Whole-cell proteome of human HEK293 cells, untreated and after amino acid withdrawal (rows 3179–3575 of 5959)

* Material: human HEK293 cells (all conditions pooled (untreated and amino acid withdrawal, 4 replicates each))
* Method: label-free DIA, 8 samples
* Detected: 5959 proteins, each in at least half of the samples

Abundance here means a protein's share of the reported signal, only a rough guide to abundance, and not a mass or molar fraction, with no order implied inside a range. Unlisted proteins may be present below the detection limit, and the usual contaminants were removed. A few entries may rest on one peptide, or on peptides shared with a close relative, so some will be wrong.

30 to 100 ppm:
Symbol,Accession,Protein
ACAP2,Q15057,"Arf-GAP with coiled-coil, ANK repeat and PH domain-containing protein 2"
ANKFY1,Q9P2R3,Rabankyrin-5
CYB5R1,Q9UHQ9,NADH-cytochrome b5 reductase 1
DIP2B,Q9P265,Disco-interacting protein 2 homolog B
ELP2,Q6IA86,Elongator complex protein 2
ERAL1,O75616,"GTPase Era, mitochondrial"
GLCCI1,Q86VQ1,Glucocorticoid-induced transcript 1 protein
GNG12,Q9UBI6,Guanine nucleotide-binding protein G(I)/G(S)/G(O) subunit gamma-12
GPATCH8,Q9UKJ3,G patch domain-containing protein 8
GTF2E1,P29083,General transcription factor IIE subunit 1
GTF2H2,Q13888,General transcription factor IIH subunit 2
GUSB,P08236,Beta-glucuronidase
HMG20A,Q9NP66,High mobility group protein 20A
IKBIP,Q70UQ0,Inhibitor of nuclear factor kappa-B kinase-interacting protein
IVD,P26440,"Isovaleryl-CoA dehydrogenase, mitochondrial"
MBD2,Q9UBB5,Methyl-CpG-binding domain protein 2
MCL1,Q07820,Induced myeloid leukemia cell differentiation protein Mcl-1
MMAB,Q96EY8,Corrinoid adenosyltransferase MMAB
MTMR2,Q13614,"Phosphatidylinositol-3,5-bisphosphate 3-phosphatase MTMR2"
MTMR6,Q9Y217,"Phosphatidylinositol-3,5-bisphosphate 3-phosphatase MTMR6"
MZT2B,Q6NZ67,Mitotic-spindle organizing protein 2B
NFU1,Q9UMS0,"NFU1 iron-sulfur cluster scaffold homolog, mitochondrial"
NIPBL,Q6KC79,Nipped-B-like protein
NT5C2,P49902,Cytosolic purine 5'-nucleotidase
OBSCN,Q5VST9,Obscurin
OSBPL9,Q96SU4,Oxysterol-binding protein-related protein 9
PHACTR4,Q8IZ21,Phosphatase and actin regulator 4
POLR1E,Q9GZS1,DNA-directed RNA polymerase I subunit RPA49
POLR2M,Q6EEV4,"DNA-directed RNA polymerase II subunit GRINL1A, isoforms 4/5"
POLR3G,O15318,DNA-directed RNA polymerase III subunit RPC7
PPP2R2D,Q66LE6,Serine/threonine-protein phosphatase 2A 55 kDa regulatory subunit B delta isoform
RAI14,Q9P0K7,Ankycorbin
RNASET2,O00584,Ribonuclease T2
RNF214,Q8ND24,RING finger protein 214
RP2,O75695,Protein XRP2
SDE2,Q6IQ49,Splicing regulator SDE2
SH3GLB2,Q9NR46,Endophilin-B2
SLC30A7,Q8NEW0,Zinc transporter 7
TDRD3,Q9H7E2,Tudor domain-containing protein 3
TMX2,Q9Y320,Thioredoxin-related transmembrane protein 2
TSC22D2,O75157,TSC22 domain family protein 2
UTP25,Q68CQ4,U3 small nucleolar RNA-associated protein 25 homolog
VPS18,Q9P253,Vacuolar protein sorting-associated protein 18 homolog
WIPI2,Q9Y4P8,WD repeat domain phosphoinositide-interacting protein 2

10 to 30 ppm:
Gene name,Accession,Name
AAK1,Q2M2I8,AP2-associated protein kinase 1
ABCF3,Q9NUQ8,ATP-binding cassette sub-family F member 3
ABRAXAS2,Q15018,BRISC complex subunit Abraxas 2
ACAD11,Q709F0,Acyl-CoA dehydrogenase family member 11
ACBD6,Q9BR61,Acyl-CoA-binding domain-containing protein 6
ACOX1,Q15067,Peroxisomal acyl-coenzyme A oxidase 1
ACSL1,P33121,Long-chain-fatty-acid--CoA ligase 1
ACTB,A0A2R8YFE2,"Actin, cytoplasmic 1"
ACTR6,Q9GZN1,Actin-related protein 6
ADA,P00813,Adenosine deaminase
ADAT2,Q7Z6V5,tRNA-specific adenosine deaminase 2
AFG2B,Q9BVQ7,ATPase family gene 2 protein homolog B
AGTPBP1,Q9UPW5,Cytosolic carboxypeptidase 1
AIDA,Q96BJ3,"Axin interactor, dorsalization-associated protein"
AKT2,P31751,RAC-beta serine/threonine-protein kinase
ALDH2,P05091,"Aldehyde dehydrogenase, mitochondrial"
AMDHD2,Q9Y303,N-acetylglucosamine-6-phosphate deacetylase
ANAPC10,Q9UM13,Anaphase-promoting complex subunit 10
ANAPC2,Q9UJX6,Anaphase-promoting complex subunit 2
ANAPC5,Q9UJX4,Anaphase-promoting complex subunit 5
ANK2,Q01484,Ankyrin-2
ANKLE2,Q86XL3,Ankyrin repeat and LEM domain-containing protein 2
ANKRD40,Q6AI12,Ankyrin repeat domain-containing protein 40
AP1S1,P61966,AP-1 complex subunit sigma-1A
ARFGEF2,Q9Y6D5,Brefeldin A-inhibited guanine nucleotide-exchange protein 2
ARHGEF18,Q6ZSZ5,Rho guanine nucleotide exchange factor 18
ARMC8,Q8IUR7,Armadillo repeat-containing protein 8
ASAH1,Q13510,Acid ceramidase
ASCC1,Q8N9N2,Activating signal cointegrator 1 complex subunit 1
ASPSCR1,Q9BZE9,Tether containing UBX domain for GLUT4
ATG13,O75143,Autophagy-related protein 13
ATG2B,Q96BY7,Autophagy-related protein 2 homolog B
ATG7,O95352,Ubiquitin-like modifier-activating enzyme ATG7
ATL2,Q8NHH9,Atlastin-2
AUH,Q13825,"Methylglutaconyl-CoA hydratase, mitochondrial"
AUP1,Q9Y679,Lipid droplet-regulating VLDL assembly factor AUP1
AVEN,Q9NQS1,Cell death regulator Aven
BAZ2A,Q9UIF9,Bromodomain adjacent to zinc finger domain protein 2A
BCAS3,Q9H6U6,BCAS3 microtubule associated cell migration factor
BCAT2,O15382,"Branched-chain-amino-acid aminotransferase, mitochondrial"
BCL7B,Q9BQE9,B-cell CLL/lymphoma 7 protein family member B
BCL7C,Q8WUZ0,B-cell CLL/lymphoma 7 protein family member C
BLM,P54132,RecQ-like DNA helicase BLM
BLOC1S1,P78537,Biogenesis of lysosome-related organelles complex 1 subunit 1
BRD8,Q9H0E9,Bromodomain-containing protein 8
BRK1,Q8WUW1,Protein BRICK1
BUD13,Q9BRD0,BUD13 homolog
C17orf75,Q9HAS0,Protein Njmu-R1
C1orf122,Q6ZSJ8,Uncharacterized protein C1orf122
C5orf24,Q7Z6I8,UPF0461 protein C5orf24
C9orf40,Q8IXQ3,Uncharacterized protein C9orf40
CASC3,O15234,Protein CASC3
CBL,P22681,E3 ubiquitin-protein ligase CBL
CBLL1,Q75N03,E3 ubiquitin-protein ligase Hakai
CCDC50,Q8IVM0,Coiled-coil domain-containing protein 50
CCDC88A,Q3V6T2,Girdin
CCDC93,Q567U6,Coiled-coil domain-containing protein 93
CCDC97,Q96F63,Coiled-coil domain-containing protein 97
CCNL1,Q9UK58,Cyclin-L1
CD55,P08174,Complement decay-accelerating factor
CDC23,Q9UJX2,Cell division cycle protein 23 homolog
CDC42EP1,Q00587,Cdc42 effector protein 1
CDC42EP4,Q9H3Q1,Cdc42 effector protein 4
CDCA5,Q96FF9,Sororin
CDCA8,Q53HL2,Borealin
CENPF,P49454,Centromere protein F
CEP85,Q6P2H3,Centrosomal protein of 85 kDa
CETN2,P41208,Centrin-2
CHID1,Q9BWS9,Chitinase domain-containing protein 1
CHTF18,Q8WVB6,Chromosome transmission fidelity protein 18 homolog
CIZ1,Q9ULV3,Cip1-interacting zinc finger protein
CLASP1,Q7Z460,CLIP-associating protein 1
CLN6,Q9NWW5,Ceroid-lipofuscinosis neuronal protein 6
CNOT7,Q9UIV1,CCR4-NOT transcription complex subunit 7
COG7,P83436,Conserved oligomeric Golgi complex subunit 7
COG8,Q96MW5,Conserved oligomeric Golgi complex subunit 8
COMMD2,Q86X83,COMM domain-containing protein 2
COMMD4,Q9H0A8,COMM domain-containing protein 4
COPRS,Q9NQ92,Coordinator of PRMT5 and differentiation stimulator
CRTC2,Q53ET0,CREB-regulated transcription coactivator 2
CSNK1G3,Q9Y6M4,Casein kinase I isoform gamma-3
CTDSPL2,Q05D32,CTD small phosphatase-like protein 2
CUX1,P39880,Homeobox protein cut-like 1
CYC1,P08574,"Cytochrome c1, heme protein, mitochondrial"
CYFIP2,Q96F07,Cytoplasmic FMR1-interacting protein 2
DAXX,Q9UER7,Death domain-associated protein 6
DCTD,P32321,Deoxycytidylate deaminase
DDX52,Q9Y2R4,Probable ATP-dependent RNA helicase DDX52
DHX38,Q92620,Pre-mRNA-splicing factor ATP-dependent RNA helicase PRP16
DHX57,Q6P158,Putative ATP-dependent RNA helicase DHX57
DHX8,Q14562,ATP-dependent RNA helicase DHX8
DNAAF10,Q96MX6,Dynein axonemal assembly factor 10
DNAJC21,Q5F1R6,DnaJ homolog subfamily C member 21
DPM1,O60762,Dolichol-phosphate mannosyltransferase subunit 1
DPP9,Q86TI2,Dipeptidyl peptidase 9
EHHADH,Q08426,Peroxisomal bifunctional enzyme
EIF2D,P41214,Eukaryotic translation initiation factor 2D
EIF4ENIF1,Q9NRA8,Eukaryotic translation initiation factor 4E transporter
EMC3,Q9P0I2,ER membrane protein complex subunit 3
EMC4,Q5J8M3,ER membrane protein complex subunit 4
EP400,Q96L91,E1A-binding protein p400
EPHA7,Q15375,Ephrin type-A receptor 7
ERC1,Q8IUD2,ELKS/Rab6-interacting/CAST family member 1
ERI1,Q8IV48,3'-5' exoribonuclease 1
ESYT2,A0FGR8,Extended synaptotagmin-2
ETFDH,Q16134,"Electron transfer flavoprotein-ubiquinone oxidoreductase, mitochondrial"
EXOC3,O60645,Exocyst complex component 3
EXOC5,O00471,Exocyst complex component 5
EZH2,Q15910,Histone-lysine N-methyltransferase EZH2
FAM107B,Q9H098,Protein FAM107B
FAM120B,Q96EK7,Constitutive coactivator of peroxisome proliferator-activated receptor gamma
FAR1,Q8WVX9,Fatty acyl-CoA reductase 1
FARP2,H7C3M7,"FERM, ARHGEF and pleckstrin domain-containing protein 2"
FASTKD2,Q9NYY8,"FAST kinase domain-containing protein 2, mitochondrial"
FBXO5,Q9UKT4,F-box only protein 5
FBXO7,Q9Y3I1,F-box only protein 7
FBXO9,Q9UK97,F-box only protein 9
FDX1,P10109,"Adrenodoxin, mitochondrial"
FSAF1,Q8NDD1,40S small subunit processome assembly factor 1
GAK,O14976,Cyclin-G-associated kinase
GAS1,P54826,Growth arrest-specific protein 1
GCC2,Q8IWJ2,GRIP and coiled-coil domain-containing protein 2
GEMIN2,O14893,Gem-associated protein 2
GET4,Q7L5D6,Golgi to ER traffic protein 4 homolog
GINS3,Q9BRX5,DNA replication complex GINS protein PSF3
GIT1,Q9Y2X7,ARF GTPase-activating protein GIT1
GLG1,Q92896,Golgi apparatus protein 1
GNAI1,P63096,Guanine nucleotide-binding protein G(i) subunit alpha-1
GNAQ,P50148,Guanine nucleotide-binding protein G(q) subunit alpha
GOLIM4,O00461,Golgi integral membrane protein 4
GOLPH3L,Q9H4A5,Golgi phosphoprotein 3-like
GPSM1,Q86YR5,G-protein-signaling modulator 1
GSN,P06396,Gelsolin
GSTM2,P28161,Glutathione S-transferase Mu 2
GTF2A1,P52655,Transcription initiation factor IIA subunit 1
HARS2,P49590,"Histidine--tRNA ligase, mitochondrial"
HAUS6,Q7Z4H7,HAUS augmin-like complex subunit 6
HDHD2,Q9H0R4,Haloacid dehalogenase-like hydrolase domain-containing protein 2
HIKESHI,Q53FT3,Protein Hikeshi
HIP1,O00291,Huntingtin-interacting protein 1
HLTF,Q14527,Helicase-like transcription factor
HMGA2,P52926,High mobility group protein HMGI-C
HMGN3,Q15651,High mobility group nucleosome-binding domain-containing protein 3
HPCAL1,P37235,Hippocalcin-like protein 1
HS2ST1,Q7LGA3,Heparan sulfate 2-O-sulfotransferase 1
IDI1,Q13907,Isopentenyl-diphosphate Delta-isomerase 1
ILK,Q13418,Scaffold protein ILK
INO80E,Q8NBZ0,INO80 complex subunit E
INTS11,Q5TA45,Integrator complex subunit 11
IPO11,Q9UI26,Importin-11
ISCU,Q9H1K1,Iron-sulfur cluster assembly enzyme ISCU
ITGA5,P08648,Integrin alpha-5
ITGAE,P38570,Integrin alpha-E
JAGN1,Q8N5M9,Protein jagunal homolog 1
JUP,P14923,Junction plakoglobin
KAT7,O95251,Histone acetyltransferase KAT7
KCTD5,Q9NXV2,BTB/POZ domain-containing protein KCTD5
KGD4,P82909,Alpha-ketoglutarate dehydrogenase component 4
KHDRBS3,O75525,"KH domain-containing, RNA-binding, signal transduction-associated protein 3"
KIF20A,O95235,Kinesin-like protein KIF20A
KIF21A,Q7Z4S6,Kinesin-like protein KIF21A
LAMTOR4,Q0VGL1,Ragulator complex protein LAMTOR4
LDB1,Q86U70,LIM domain-binding protein 1
LIMS1,P48059,LIM and senescent cell antigen-like-containing domain protein 1
LIPA,P38571,Lysosomal acid lipase/cholesteryl ester hydrolase
LNPK,Q9C0E8,Endoplasmic reticulum junction formation protein lunapark
LYN,P07948,Tyrosine-protein kinase Lyn
LYRM2,Q9NU23,LYR motif-containing protein 2
MAGT1,Q9H0U3,Dolichyl-diphosphooligosaccharide--protein glycosyltransferase subunit MAGT1
MAN1A1,P33908,"Mannosyl-oligosaccharide 1,2-alpha-mannosidase IA"
MAP2K4,P45985,Dual specificity mitogen-activated protein kinase kinase 4
MAVS,Q7Z434,Mitochondrial antiviral-signaling protein
MED6,O75586,Mediator of RNA polymerase II transcription subunit 6
MFF,Q9GZY8,Mitochondrial fission factor
MGST3,O14880,"Glutathione S-transferase 3, mitochondrial"
MIEF1,L0R8F8,Mitochondrial ribosome and complex I assembly factor AltMIEF1
MINPP1,Q9UNW1,Multiple inositol polyphosphate phosphatase 1
MLLT1,Q03111,Protein ENL
MOCS2,O96007,Molybdopterin synthase catalytic subunit
MOGS,Q13724,Mannosyl-oligosaccharide glucosidase
MPHOSPH8,Q99549,M-phase phosphoprotein 8
MRM3,Q9HC36,"rRNA methyltransferase 3, mitochondrial"
MRPL13,Q9BYD1,Large ribosomal subunit protein uL13m
MRPL20,Q9BYC9,Large ribosomal subunit protein bL20m
MRPL27,Q9P0M9,Large ribosomal subunit protein bL27m
MRPL44,Q9H9J2,Large ribosomal subunit protein mL44
MRPL49,Q13405,Large ribosomal subunit protein mL49
MRPS35,P82673,Small ribosomal subunit protein mS35
MRPS7,Q9Y2R9,Small ribosomal subunit protein uS7m
MRRF,Q96E11,"Ribosome-recycling factor, mitochondrial"
MXD3,Q9BW11,Max dimerization protein 3
MYL6B,P14649,Myosin light chain 6B
MYO3B,Q8WXR4,Myosin-IIIb
NAA20,P61599,N-alpha-acetyltransferase 20
NAGK,Q9UJ70,N-acetyl-D-glucosamine kinase
NAPG,Q99747,Gamma-soluble NSF attachment protein
NDC1,Q9BTX1,Nucleoporin NDC1
NDRG2,Q9UN36,Protein NDRG2
NDUFA11,Q86Y39,NADH dehydrogenase [ubiquinone] 1 alpha subcomplex subunit 11
NDUFA12,Q9UI09,NADH dehydrogenase [ubiquinone] 1 alpha subcomplex subunit 12
NDUFA3,O95167,NADH dehydrogenase [ubiquinone] 1 alpha subcomplex subunit 3
NDUFS4,O43181,"NADH dehydrogenase [ubiquinone] iron-sulfur protein 4, mitochondrial"
NDUFS5,O43920,NADH dehydrogenase [ubiquinone] iron-sulfur protein 5
NEU1,Q99519,Sialidase-1
NFKB1,P19838,Nuclear factor NF-kappa-B p105 subunit
NFKBIB,Q15653,NF-kappa-B inhibitor beta
NFS1,Q9Y697,Cysteine desulfurase
NGLY1,Q96IV0,Peptide-N(4)-(N-acetyl-beta-glucosaminyl)asparagine amidase
NKTR,P30414,NK-tumor recognition protein
NME3,Q13232,Nucleoside diphosphate kinase 3
NRBP1,Q9UHY1,Nuclear receptor-binding protein
NSL1,Q96IY1,Kinetochore-associated protein NSL1 homolog
NSMCE2,Q96MF7,E3 SUMO-protein ligase NSE2
NSMCE3,Q96MG7,Non-structural maintenance of chromosomes element 3 homolog
NXN,Q6DKJ4,Nucleoredoxin
OSTC,Q9NRP0,Oligosaccharyltransferase complex subunit OSTC
PABPC4L,P0CB38,Polyadenylate-binding protein 4-like
PARD6B,Q9BYG5,Partitioning defective 6 homolog beta
PBX1,P40424,Pre-B-cell leukemia transcription factor 1
PCGF1,Q9BSM1,Polycomb group RING finger protein 1
PCM1,Q15154,Pericentriolar material 1 protein
PDCD2,Q16342,Programmed cell death protein 2
PDIA5,Q14554,Protein disulfide-isomerase A5
PDLIM3,Q53GG5,PDZ and LIM domain protein 3
PEX19,P40855,Peroxisomal biogenesis factor 19
PHF8,Q9UPP1,Histone lysine demethylase PHF8
PIGS,Q96S52,GPI-anchor transamidase component PIGS
PIP5K1A,Q99755,Phosphatidylinositol 4-phosphate 5-kinase type-1 alpha
PKNOX1,P55347,Homeobox protein PKNOX1
PLOD3,O60568,Multifunctional procollagen lysine hydroxylase and glycosyltransferase LH3
POGLUT3,Q7Z4H8,Protein O-glucosyltransferase 3
POLR2J,P52435,DNA-directed RNA polymerase II subunit RPB11-a
PPFIA1,Q13136,Liprin-alpha-1
PPM1M,Q96MI6,Protein phosphatase 1M
PPP2R1B,P30154,Serine/threonine-protein phosphatase 2A 65 kDa regulatory subunit A beta isoform
PRKD2,Q9BZL6,Serine/threonine-protein kinase D2
PRKRIP1,Q9H875,PRKR-interacting protein 1
PRPF39,Q86UA1,Pre-mRNA-processing factor 39
PRPSAP1,Q14558,Phosphoribosyl pyrophosphate synthase-associated protein 1
PRRC2B,Q5JSZ5,Protein PRRC2B
PSMG3,Q9BT73,Proteasome assembly chaperone 3
PTGR2,Q8N8N7,Prostaglandin reductase 2
PTRH2,Q9Y3E5,"Peptidyl-tRNA hydrolase 2, mitochondrial"
PTS,Q03393,6-pyruvoyl tetrahydrobiopterin synthase
PURB,Q96QR8,Transcriptional regulator protein Pur-beta
QDPR,P09417,Dihydropteridine reductase
RAB18,Q9NP72,Ras-related protein Rab-18
RAB31,Q13636,Ras-related protein Rab-31
RAB8A,P61006,Ras-related protein Rab-8A
RABEP1,Q15276,Rab GTPase-binding effector protein 1
RABL3,Q5HYI8,Rab-like protein 3
RBP1,P09455,Retinol-binding protein 1
REL,Q04864,Proto-oncogene c-Rel
RFX5,P48382,DNA-binding protein RFX5
RGS10,O43665,Regulator of G-protein signaling 10
RHOC,P08134,Rho-related GTP-binding protein RhoC
RIOX2,Q8IUF8,Ribosomal oxygenase 2
RMDN3,Q96TC7,Regulator of microtubule dynamics protein 3
RNF25,Q96BH1,E3 ubiquitin-protein ligase RNF25
RNGTT,O60942,mRNA-capping enzyme
RP9,Q8TA86,Retinitis pigmentosa 9 protein
RPAP1,Q9BWH6,RNA polymerase II-associated protein 1
RRP36,Q96EU6,Ribosomal RNA processing protein 36 homolog
RRP7A,Q9Y3A4,Ribosomal RNA-processing protein 7 homolog A
RSBN1L,Q6PCB5,Lysine-specific demethylase RSBN1L
SACM1L,Q9NTJ5,Phosphatidylinositol-3-phosphatase SAC1
SAMD4B,Q5PRF9,Protein Smaug homolog 2
SASS6,Q6UVJ0,Spindle assembly abnormal protein 6 homolog
SCAF11,Q99590,Protein SCAF11
SCAMP4,Q969E2,Secretory carrier-associated membrane protein 4
SCO1,O75880,"Protein SCO1 homolog, mitochondrial"
SDF2,Q99470,Stromal cell-derived factor 2
SEC11A,P67812,Signal peptidase complex catalytic subunit SEC11A
SELENOH,Q8IZQ5,Selenoprotein H
SETD1A,O15047,Histone-lysine N-methyltransferase SETD1A
SH3BGRL3,Q9H299,SH3 domain-binding glutamic acid-rich-like protein 3
SHB,Q15464,SH2 domain-containing adapter protein B
SIPA1,Q96FS4,Signal-induced proliferation-associated protein 1
SKP2,Q13309,S-phase kinase-associated protein 2
SLAIN2,Q9P270,SLAIN motif-containing protein 2
SLC7A1,P30825,High affinity cationic amino acid transporter 1
SMG9,Q9H0W8,Nonsense-mediated mRNA decay factor SMG9
SNTB2,Q13425,Beta-2-syntrophin
SNX17,Q15036,Sorting nexin-17
SOWAHC,Q53LP3,Ankyrin repeat domain-containing protein SOWAHC
SPC25,Q9HBM1,Kinetochore protein Spc25
SPG21,Q9NZD8,Maspardin
SPIN1,Q9Y657,Spindlin-1
SPRYD4,Q8WW59,SPRY domain-containing protein 4
SQSTM1,Q13501,Sequestosome-1
SS18,Q15532,Protein SSXT
STARD7,Q9NQZ5,"StAR-related lipid transfer protein 7, mitochondrial"
STK10,O94804,Serine/threonine-protein kinase 10
STRN3,Q13033,Striatin-3
STX5,Q13190,Syntaxin-5
STXBP1,P61764,Syntaxin-binding protein 1
SUOX,P51687,"Sulfite oxidase, mitochondrial"
SUSD5,O60279,Sushi domain-containing protein 5
SYNJ2BP,P57105,Synaptojanin-2-binding protein
SZRD1,Q7Z422,SUZ RNA-binding domain-containing
TAF7,Q15545,Transcription initiation factor TFIID subunit 7
TBCC,Q15814,Tubulin-specific chaperone C
TBK1,Q9UHD2,Serine/threonine-protein kinase TBK1
TBL2,Q9Y4P3,Transducin beta-like protein 2
TCEAL4,Q96EI5,Transcription elongation factor A protein-like 4
TFDP1,Q14186,Transcription factor Dp-1
TIMM10,P62072,Mitochondrial import inner membrane translocase subunit Tim10
TIMM17B,O60830,Mitochondrial import inner membrane translocase subunit Tim17-B
TJP2,Q9UDY2,Tight junction protein 2
TMEM165,Q9HC07,Putative divalent cation/proton antiporter TMEM165
TMEM65,Q6PI78,Transmembrane protein 65
TMEM97,Q5BJF2,Sigma intracellular receptor 2
TOPBP1,Q92547,DNA topoisomerase 2-binding protein 1
TOR1AIP1,Q5JTV8,Torsin-1A-interacting protein 1
TP53BP2,Q13625,Apoptosis-stimulating of p53 protein 2
TPMT,P51580,Thiopurine S-methyltransferase
TRIM26,Q12899,Tripartite motif-containing protein 26
TRIM4,Q9C037,E3 ubiquitin-protein ligase TRIM4
TRMT6,Q9UJA5,tRNA (adenine(58)-N(1))-methyltransferase non-catalytic subunit TRM6
TTC19,Q6DKK2,"Tetratricopeptide repeat protein 19, mitochondrial"
TTI1,O43156,TELO2-interacting protein 1 homolog
TUBA8,Q9NY65,Tubulin alpha-8 chain
TXNRD2,Q9NNW7,"Thioredoxin reductase 2, mitochondrial"
UPF2,Q9HAU5,Regulator of nonsense transcripts 2
URI1,O94763,Unconventional prefoldin RPB5 interactor 1
USF1,P22415,Upstream stimulatory factor 1
USP1,O94782,Ubiquitin carboxyl-terminal hydrolase 1
USP3,Q9Y6I4,Ubiquitin carboxyl-terminal hydrolase 3
USP36,Q9P275,Ubiquitin carboxyl-terminal hydrolase 36
USP8,P40818,Ubiquitin carboxyl-terminal hydrolase 8
UTP23,Q9BRU9,rRNA-processing protein UTP23 homolog
VAC14,Q08AM6,Protein VAC14 homolog
VAMP7,P51809,Vesicle-associated membrane protein 7
VPS13A,Q96RL7,Intermembrane lipid transfer protein VPS13A
VPS16,Q9H269,Vacuolar protein sorting-associated protein 16 homolog
VPS26B,Q4G0F5,Vacuolar protein sorting-associated protein 26B
VPS28,Q9UK41,Vacuolar protein sorting-associated protein 28 homolog
VPS33B,Q9H267,Vacuolar protein sorting-associated protein 33B
VPS36,Q86VN1,Vacuolar protein-sorting-associated protein 36
WAC,Q9BTA9,WW domain-containing adapter protein with coiled-coil
WARS2,Q9UGM6,"Tryptophan--tRNA ligase, mitochondrial"
WASF2,Q9Y6W5,Actin-binding protein WASF2
WASHC2A,Q641Q2,WASH complex subunit 2A
WBP4,O75554,WW domain-binding protein 4
WIPF2,Q8TF74,WAS/WASL-interacting protein family member 2
WRAP53,Q9BUR4,Telomerase Cajal body protein 1
XIAP,P98170,E3 ubiquitin-protein ligase XIAP
ZBTB21,Q9ULJ3,Zinc finger and BTB domain-containing protein 21
ZC3H18,Q86VM9,Zinc finger CCCH domain-containing protein 18
ZCCHC9,Q8N567,Zinc finger CCHC domain-containing protein 9
ZIC2,O95409,Zinc finger protein ZIC 2
ZMIZ1,Q9ULJ6,Zinc finger MIZ domain-containing protein 1
ZNHIT3,Q15649,Zinc finger HIT domain-containing protein 3